# LOC103629543, Photosystem II stability/assembly factor in Zea mays

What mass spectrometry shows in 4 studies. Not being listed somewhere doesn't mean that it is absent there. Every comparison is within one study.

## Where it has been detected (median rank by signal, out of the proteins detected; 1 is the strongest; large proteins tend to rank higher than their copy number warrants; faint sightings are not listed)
  leaf  #210 of 1500 (3 studies, 180 to 620)

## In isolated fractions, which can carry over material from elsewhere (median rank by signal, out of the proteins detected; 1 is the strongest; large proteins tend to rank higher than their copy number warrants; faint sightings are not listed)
  leaf, depleted of abundant proteins  #150 of 2100 (1 study)

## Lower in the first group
  PEG osmotic stress vs control in tolerant line [leaves of popcorn maize seedlings of the osmotic-tolerant inbred line 1824-2]: 3.9-fold (n=3)
  PEG osmotic stress vs control in sensitive line [leaves of popcorn maize seedlings of the osmotic-sensitive inbred line 1877-3]: 14-fold (n=3)